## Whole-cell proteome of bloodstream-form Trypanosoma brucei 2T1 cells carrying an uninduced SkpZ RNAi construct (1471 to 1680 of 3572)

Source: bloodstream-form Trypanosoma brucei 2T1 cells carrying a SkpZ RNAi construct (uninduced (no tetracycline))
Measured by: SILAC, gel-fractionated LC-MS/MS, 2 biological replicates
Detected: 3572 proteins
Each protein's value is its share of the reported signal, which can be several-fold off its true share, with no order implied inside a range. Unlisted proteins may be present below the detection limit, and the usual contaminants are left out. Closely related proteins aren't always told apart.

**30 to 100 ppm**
symbol	accession	protein name
FEN1	Q57WW6	Flap endonuclease 1
Tb11.v5.0807	Tb11.v5.0807.1-p1	ribonuclease, putative
Tb11.v5.0826	Tb11.v5.0826.1-p1	expression site-associated gene (ESAG) protein, putative
Tb927.1.3310	Tb927.1.3310	Uncharacterized protein
Tb927.1.4340	Tb927.1.4340	Uncharacterized protein
Tb927.1.450	Tb927.1.450:pseudogenic_transcript-p1	retrotransposon hot spot protein (RHS, pseudogene), putative
Tb927.1.4900	Tb927.1.4900	expression site-associated gene 11 (ESAG11) protein, putative
Tb927.10.10340	Tb927.10.10340:mRNA-p1	structural maintenance of chromosome 2, putative
Tb927.10.12090	Tb927.10.12090:mRNA-p1	RNA-binding protein, putative
Tb927.10.12130	Tb927.10.12130:mRNA-p1	Ubiquitin family, putative
Tb927.10.13130	Tb927.10.13130:mRNA-p1	UTP-glucose-1-phosphate uridylyltransferase
Tb927.10.13180	Tb927.10.13180:mRNA-p1	Nrap protein, putative
Tb927.10.13320	Tb927.10.13320:mRNA-p1	DNA-directed RNA polymerase II/III subunit, putative
Tb927.10.13670	Tb927.10.13670:mRNA-p1	serine/threonine protein phosphatase 5
Tb927.10.14520	Tb927.10.14520:mRNA-p1	Basal body protein
Tb927.10.1520	Tb927.10.1520:mRNA-p1	ras-related protein Rab21, putative
Tb927.10.15290	Tb927.10.15290:mRNA-p1	tubulin binding cofactor c, putative
Tb927.10.15520	Tb927.10.15520:mRNA-p1	signal recognition particle protein, putative
Tb927.10.15660	Tb927.10.15660:mRNA-p1	hypothetical protein, conserved
Tb927.10.15710	Tb927.10.15710:mRNA-p1	mitochondrial carrier protein
Tb927.10.210	Tb927.10.210:mRNA-p1	GPI transamidase component GAA1
Tb927.10.2570	Tb927.10.2570:mRNA-p1	lysosomal alpha-mannosidase precursor, putative
Tb927.10.2940	Tb927.10.2940:mRNA-p1	Soluble NSF attachment protein, SNAP, putative
Tb927.10.3700	Tb927.10.3700:mRNA-p1	AMP-activated protein kinase, gamma regulatory subunit
Tb927.10.4740	Tb927.10.4740:mRNA-p1	nucleolar RNA-binding protein, putative
Tb927.10.4760	Tb927.10.4760:mRNA-p1	Integral membrane protein DUF106, putative
Tb927.10.5430	Tb927.10.5430:mRNA-p1	Flagellar C1a complex subunit C1a-32, putative
Tb927.10.6350	Tb927.10.6350:mRNA-p1	trypanin
Tb927.10.6810	Tb927.10.6810:mRNA-p1	guanylate kinase, putative
Tb927.10.6820	Tb927.10.6820:mRNA-p1	hypothetical protein, conserved
Tb927.10.6840	Tb927.10.6840:mRNA-p1	hypothetical protein, conserved
Tb927.10.7130	Tb927.10.7130:mRNA-p1	hypothetical protein, conserved
Tb927.10.7680	Tb927.10.7680:mRNA-p1	GTPase activating protein, putative
Tb927.10.8200	Tb927.10.8200:mRNA-p1	Ribosomal protein L1p/L10e family, putative
Tb927.10.8650	Tb927.10.8650:mRNA-p1	ran binding protein, putative
Tb927.10.9400	Tb927.10.9400:mRNA-p1	splicing factor 1
Tb927.10.9970	Tb927.10.9970:mRNA-p1	hypothetical protein, conserved
Tb927.11.10010	Tb927.11.10010:mRNA-p1	vacuolar sorting-associated protein-like, putative
Tb927.11.10200	Tb927.11.10200:mRNA-p1	hypothetical protein, conserved
Tb927.11.10220	Tb927.11.10220:mRNA-p1	hypothetical protein, conserved
Tb927.11.10620	Tb927.11.10620:mRNA-p1	hypothetical protein, conserved
Tb927.11.11140	Tb927.11.11140:mRNA-p1	hypothetical protein
Tb927.11.11280	Tb927.11.11280:mRNA-p1	hypothetical protein, conserved
Tb927.11.1130	Tb927.11.1130:mRNA-p1	calpain-like cysteine peptidase, putative
Tb927.11.11430	Tb927.11.11430:mRNA-p1	cullin 1, putative
Tb927.11.1180	Tb927.11.1180:mRNA-p1	cdc2-related kinase 6, putative
Tb927.11.12220	Tb927.11.12220:mRNA-p1	catalytic subunit of the vacuolar transporter chaperone 4
Tb927.11.12500	Tb927.11.12500:mRNA-p1	hypothetical protein, conserved
Tb927.11.12610	Tb927.11.12610:mRNA-p1	cyclin 1
Tb927.11.12640	Tb927.11.12640:mRNA-p1	PH domain containing protein, putative
Tb927.11.13270	Tb927.11.13270:mRNA-p1	hypothetical protein, conserved
Tb927.11.13970	Tb927.11.13970:mRNA-p1	Pab1p-dependent poly(A) ribonuclease subunit, putative
Tb927.11.14210	Tb927.11.14210:mRNA-p1	conserved protein
Tb927.11.14280	Tb927.11.14280:mRNA-p1	septum formation protein MAF homologue, putative
Tb927.11.14340	Tb927.11.14340:mRNA-p1	exportin 1
Tb927.11.15190	Tb927.11.15190:mRNA-p1	Domain of unknown function (DUF4200), putative
Tb927.11.15220	Tb927.11.15220:mRNA-p1	hypothetical protein, conserved
Tb927.11.15270	Tb927.11.15270:mRNA-p1	phosphopantetheine adenylyltransferase, putative
Tb927.11.15430	Tb927.11.15430:mRNA-p1	U5 small nuclear ribonucleoprotein component, putative
Tb927.11.15760	Tb927.11.15760:mRNA-p1	GPI transamidase subunit Tta1
Tb927.11.16080	Tb927.11.16080:mRNA-p1	Soluble NSF attachment protein, SNAP, putative
Tb927.11.16540	Tb927.11.16540:mRNA-p1	Roadblock/LC7 domain containing protein, putative
Tb927.11.16660	Tb927.11.16660:mRNA-p1	Dopey, N-terminal, putative
Tb927.11.16740	Tb927.11.16740:mRNA-p1	chaperone protein DnaJ, putative
Tb927.11.16890	Tb927.11.16890:mRNA-p1	Tetratricopeptide-like helical domain containing protein
Tb927.11.2140	Tb927.11.2140:mRNA-p1	cyclic nucleotide-binding domain containing protein, putative
Tb927.11.2250	Tb927.11.2250:mRNA-p1	conserved protein, unknown function
Tb927.11.2280	Tb927.11.2280:mRNA-p1	BRO1-like domain/ALIX V-shaped domain binding to HIV, putative
Tb927.11.230	Tb927.11.230:mRNA-p1	cleavage and polyadenylation specificity factor subunit 2
Tb927.11.290	Tb927.11.290:mRNA-p1	Phosphatase and tensin homolog, putative
Tb927.11.330	Tb927.11.330:mRNA-p1	Myosin-like protein 1
Tb927.11.3790	Tb927.11.3790:mRNA-p1	hypothetical protein, conserved
Tb927.11.3850	Tb927.11.3850:mRNA-p1	AMP deaminase, putative
Tb927.11.3910	Tb927.11.3910:mRNA-p1	hypothetical protein, conserved
Tb927.11.4130	Tb927.11.4130:mRNA-p1	ubiquitin-like protein, putative
Tb927.11.4420	Tb927.11.4420:mRNA-p1	hypothetical protein, conserved
Tb927.11.4570	Tb927.11.4570:mRNA-p1	Ras-related protein Rab5B
Tb927.11.5030	Tb927.11.5030:mRNA-p1	hypothetical protein, conserved
Tb927.11.5650	Tb927.11.5650:mRNA-p1	replication factor C, subunit 1, putative
Tb927.11.5840	Tb927.11.5840:mRNA-p1	Protein translation factor SUI1 homolog, putative
Tb927.11.6050	Tb927.11.6050:mRNA-p1	Flagellar-associated PapD-like, putative
Tb927.11.6070	Tb927.11.6070:mRNA-p1	hypothetical protein, conserved
Tb927.11.7470	Tb927.11.7470:mRNA-p1	hypothetical protein, conserved
Tb927.11.7480	Tb927.11.7480.2:mRNA-p1	vacuolar type h+ ATPase subunit, putative
Tb927.11.7550	Tb927.11.7550:mRNA-p1	hypothetical protein, conserved
Tb927.11.8030	Tb927.11.8030:mRNA-p1	hypothetical protein, conserved
Tb927.11.810	Tb927.11.810:mRNA-p1	hypothetical protein, conserved
Tb927.11.8140	Tb927.11.8140:mRNA-p1	ER lumen retaining receptor protein, putative
Tb927.11.8260	Tb927.11.8260:mRNA-p1	carbonic anhydrase-like protein
Tb927.11.8380	Tb927.11.8380:mRNA-p1	NADPH--cytochrome P450 reductase, putative
Tb927.11.8790	Tb927.11.8790:mRNA-p1	target SNARE, putative
Tb927.11.8880	Tb927.11.8880:mRNA-p1	tRNA threonylcarbamoyl adenosine modification protein, Sua5/YciO/YrdC/YwlC family, putative
Tb927.11.9180	Tb927.11.9180:mRNA-p1	ADP-ribosylation factor GTPase activating protein, putative
Tb927.11.9550	Tb927.11.9550:mRNA-p1	replication factor C, subunit 4, putative
Tb927.11.9670	Tb927.11.9670:mRNA-p1	aminomethyltransferase, mitochondrial, putative
Tb927.11.9890	Tb927.11.9890:mRNA-p1	signal recognition particle receptor alpha subunit, putative
Tb927.2.3320	Tb927.2.3320:mRNA-p1	65 kDa invariant surface glycoprotein
Tb927.2.4520	Tb927.2.4520:mRNA-p1	hypothetical protein, conserved
Tb927.2.5760	Tb927.2.5760:mRNA-p1	Flagellar Member 8
Tb927.2.5820	Tb927.2.5820:mRNA-p1	hypothetical protein, conserved
Tb927.3.1430	Tb927.3.1430:mRNA-p1	chaperone protein DnaJ, putative
Tb927.3.2220	Tb927.3.2220:mRNA-p1	eukaryotic translation initiation factor 3 subunit j
Tb927.3.2840	Tb927.3.2840:mRNA-p1	inorganic pyrophosphatase, putative
Tb927.3.3200	Tb927.3.3200:mRNA-p1	Domain of unknown function (DUF4586), putative
Tb927.3.3280	Tb927.3.3280:mRNA-p1	vacuolar protein sorting-associated protein 4, putative
Tb927.3.4190	Tb927.3.4190:mRNA-p1	endosomal integral membrane protein, putative
Tb927.3.4230	Tb927.3.4230:mRNA-p1	serine peptidase, clan SB, family S8-like protein
Tb927.3.4640	Tb927.3.4640:mRNA-p1	VIT family, putative
Tb927.3.4760	Tb927.3.4760:mRNA-p1	dynamin-1-like protein
Tb927.3.5420	Tb927.3.5420:mRNA-p1	protein transport protein Sec24
Tb927.3.5500	Tb927.3.5500:mRNA-p1	DNA-directed RNA polymerase II subunit 3, putative
Tb927.4.1020	Tb927.4.1020:mRNA-p1	serine-palmitoyl-CoA transferase, putative
Tb927.4.1040	Tb927.4.1040:mRNA-p1	hypothetical protein, conserved
Tb927.4.1680	Tb927.4.1680:mRNA-p1	ZFP family member, putative
Tb927.4.2710	Tb927.4.2710:mRNA-p1	ubiquitin-conjugating enzyme E2, putative
Tb927.4.2760	Tb927.4.2760:mRNA-p1	Protein of unknown function (DUF3808), putative
Tb927.4.2840	Tb927.4.2840:mRNA-p1	hypothetical protein, conserved
Tb927.4.3560	Tb927.4.3560:mRNA-p1	protein phoshatase 1, putative
Tb927.4.3640	Tb927.4.3640:mRNA-p1	serine threonine-protein phosphatase PP1, putative
Tb927.4.4070	Tb927.4.4070:mRNA-p1	mevalonate kinase, putative
Tb927.4.4910	Tb927.4.4910.2:mRNA-p1	3,2-trans-enoyl-CoA isomerase, mitochondrial precursor, putative
Tb927.5.1230	Tb927.5.1230:mRNA-p1	hypothetical protein, conserved
Tb927.5.1680	Tb927.5.1680:mRNA-p1	hypothetical protein, conserved
Tb927.5.2640	Tb927.5.2640:mRNA-p1	nicotinamide/nicotinic acid mononucleotide adenylyltransferase
Tb927.5.3260	Tb927.5.3260:mRNA-p1	WD domain, G-beta repeat, putative
Tb927.5.3580	Tb927.5.3580:mRNA-p1	phosphoglycerate mutase protein, putative
Tb927.5.3710	Tb927.5.3710:mRNA-p1	Inositol phosphosphingolipids phospholipase C
Tb927.5.3900	Tb927.5.3900:mRNA-p1	Galactose oxidase, central domain/Domain of unknown function (DUF4110), putative
Tb927.5.590	Tb927.5.590:mRNA-p1	protein phosphatase 1, regulatory subunit, putative
Tb927.5.760	Tb927.5.760:mRNA-p1	Cell cycle sequence binding phosphoprotein, putative
Tb927.5.860	Tb927.5.860:mRNA-p1	Selenoprotein T, putative
Tb927.5.940	Tb927.5.940:mRNA-p1	NADH-dependent fumarate reductase, putative
Tb927.6.1290	Tb927.6.1290:mRNA-p1	hypothetical protein, conserved
Tb927.6.1400	Tb927.6.1400:mRNA-p1	cyclophilin-type peptidyl-prolyl cis-trans isomerase, putative
Tb927.6.2210	Tb927.6.2210:mRNA-p1	hypothetical protein, conserved
Tb927.6.2700	Tb927.6.2700:mRNA-p1	small nuclear ribonucleoprotein Sm-E
Tb927.6.2880	Tb927.6.2880:mRNA-p1	kinesin, putative
Tb927.6.3090	Tb927.6.3090:mRNA-p1	microtubule associated protein xmap215
Tb927.6.3290	Tb927.6.3290:mRNA-p1	intraflagellar transport protein 20
Tb927.6.3640	Tb927.6.3640:mRNA-p1	zinc finger of C3HC4-type, RING/B-box zinc finger, putative
Tb927.6.4210	Tb927.6.4210:mRNA-p1	aldehyde dehydrogenase, putative
Tb927.6.4250	Tb927.6.4250:mRNA-p1	hypothetical protein, conserved
Tb927.6.4340	Tb927.6.4340:mRNA-p1	U6 snRNA-associated Sm-like protein LSm5p
Tb927.6.4610	Tb927.6.4610:mRNA-p1	Ankyrin repeats (3 copies), putative
Tb927.6.4800	Tb927.6.4800:mRNA-p1	hypothetical protein, conserved
Tb927.7.1330	Tb927.7.1330:mRNA-p1	hypothetical protein, conserved
Tb927.7.1630	Tb927.7.1630	Uncharacterized protein
Tb927.7.2170	Tb927.7.2170:mRNA-p1	Nucleolar protein 168
Tb927.7.2330	Tb927.7.2330:mRNA-p1	Protein of unknown function (DUF1663), putative
Tb927.7.2440	Tb927.7.2440:mRNA-p1	pyrroline-5-carboxylate reductase, putative
Tb927.7.2790	Tb927.7.2790:mRNA-p1	Component of motile flagella 10
Tb927.7.280	Tb927.7.280:mRNA-p1	cyclophilin-type peptidyl-prolyl cis-trans isomerase, putative
Tb927.7.3040	Tb927.7.3040:mRNA-p1	F-box and WD40 domain containing protein
Tb927.7.3070	Tb927.7.3070:mRNA-p1	UAA transporter family, putative
Tb927.7.3420	Tb927.7.3420:mRNA-p1	peptidyl-prolyl cis-trans isomerase, putative
Tb927.7.3540	Tb927.7.3540:mRNA-p1	hypothetical protein, conserved
Tb927.7.3750	Tb927.7.3750:mRNA-p1	TFIIF-stimulated CTD phosphatase, putative
Tb927.7.3780	Tb927.7.3780:mRNA-p1	Nuclear poly(A) polymerase 2
Tb927.7.4020	Tb927.7.4020:mRNA-p1	protein phosphatase 2C, putative
Tb927.7.4070	Tb927.7.4070:mRNA-p1	cysteine peptidase, Clan CA, family C2, putative
Tb927.7.4990	Tb927.7.4990:mRNA-p1	hypothetical protein, conserved
Tb927.7.5560	Tb927.7.5560:mRNA-p1	glucosamine-fructose-6-phosphate aminotransferase, putative
Tb927.7.5840	Tb927.7.5840:mRNA-p1	hypothetical protein, conserved
Tb927.7.6230	Tb927.7.6230:mRNA-p1	ADP-ribosylation factor, putative
Tb927.7.6460	Tb927.7.6460.2:mRNA-p1	Defective in exine formation 1 homolog, putative
Tb927.7.7000	Tb927.7.7000:mRNA-p1	hook complex protein, conserved
Tb927.7.7030	Tb927.7.7030:mRNA-p1	zinc-finger of a C2HC-type, putative
Tb927.7.760	Tb927.7.760:mRNA-p1	hypothetical protein, conserved
Tb927.8.1140	Tb927.8.1140:mRNA-p1	hypothetical protein, conserved
Tb927.8.1560	Tb927.8.1560:mRNA-p1	hypothetical protein, conserved
Tb927.8.1740	Tb927.8.1740:mRNA-p1	Mitochondrial import inner membrane translocase subunit TIM62
Tb927.8.2450	Tb927.8.2450:mRNA-p1	5-AMP-activated protein kinase subunit beta
Tb927.8.3660	Tb927.8.3660:mRNA-p1	protein transport protein SEC23
Tb927.8.4510	Tb927.8.4510:mRNA-p1	Nucleoside diphosphate kinase 4
Tb927.8.5060	Tb927.8.5060:mRNA-p1	ADP-ribosylation factor-like protein 6
Tb927.8.5070	Tb927.8.5070:mRNA-p1	hypothetical protein, conserved
Tb927.8.5630	Tb927.8.5630:mRNA-p1	dihydroorotase, putative
Tb927.8.5780	Tb927.8.5780:mRNA-p1	phosphatase of regenerating liver-type phosphatase, putative
Tb927.8.5890	Tb927.8.5890:mRNA-p1	histone chaperone ASF1B
Tb927.8.610	Tb927.8.610:mRNA-p1	hypothetical protein, conserved
Tb927.8.6200	Tb927.8.6200:mRNA-p1	tubulin folding cofactor D, putative
Tb927.8.690	Tb927.8.690:mRNA-p1	peptidyl-prolyl cis-trans isomerase/rotamase, putative
Tb927.8.6900	Tb927.8.6900:mRNA-p1	transport protein particle (TRAPP) component, putative
Tb927.8.6920	Tb927.8.6920:mRNA-p1	hypothetical protein, conserved
Tb927.8.7650	Tb927.8.7650:mRNA-p1	amino acid transporter, putative
Tb927.8.8000	Tb927.8.8000:mRNA-p1	hypothetical protein, conserved
Tb927.8.8340	Tb927.8.8340:mRNA-p1	CRAL/TRIO domain containing protein, putative
Tb927.8.990	Tb927.8.990:mRNA-p1	RNA-binding protein 33 (RNA-binding motif protein 33)
Tb927.9.10350	Tb927.9.10350:mRNA-p1	Snf7, putative
Tb927.9.11050	Tb927.9.11050:mRNA-p1	4E-interacting protein, putative
Tb927.9.11110	Tb927.9.11110:mRNA-p1	U5 snRNA-associated splicing factor
Tb927.9.12480	Tb927.9.12480:mRNA-p1	dynein light chain type 1, putative
Tb927.9.13070	Tb927.9.13070:mRNA-p1	Heat shock factor binding 1 domain-containing protein
Tb927.9.1520	Tb927.9.1520:mRNA-p1	hypothetical protein, conserved
Tb927.9.1600	Tb927.9.1600:mRNA-p1	hypothetical protein, conserved
Tb927.9.1720	Tb927.9.1720:mRNA-p1	peroxisomal membrane protein 4, putative
Tb927.9.1880	Tb927.9.1880:mRNA-p1	WD domain, G-beta repeat, putative
Tb927.9.2390	Tb927.9.2390:mRNA-p1	hypothetical protein, conserved
Tb927.9.2600	Tb927.9.2600:mRNA-p1	hypothetical protein, conserved
Tb927.9.2670	Tb927.9.2670:mRNA-p1	Engulfment and cell motility domain-containing protein
Tb927.9.4900	Tb927.9.4900:mRNA-p1	condensin subunit 1, putative
Tb927.9.5440	Tb927.9.5440:mRNA-p1	actin, putative
Tb927.9.5460	Tb927.9.5460:mRNA-p1	Eukaryotic translation initiation factor 4 gamma 2
Tb927.9.6450	Tb927.9.6450:mRNA-p1	peroxisomal membrane protein (Pex16), putative
Tb927.9.6870	Tb927.9.6870:mRNA-p1	RNA-binding protein, putative
Tb927.9.7650	Tb927.9.7650:mRNA-p1	ADP-ribosylation factor, putative
Tb927.9.8190	Tb927.9.8190:mRNA-p1	hypothetical protein, conserved
Tb927.9.8260	Tb927.9.8260:mRNA-p1	rhomboid-like protein
Tb927.9.8350	Tb927.9.8350:mRNA-p1	hypothetical protein, conserved
Tb927.9.9710	Tb927.9.9710:mRNA-p1	Histidine phosphatase superfamily (branch 1), putative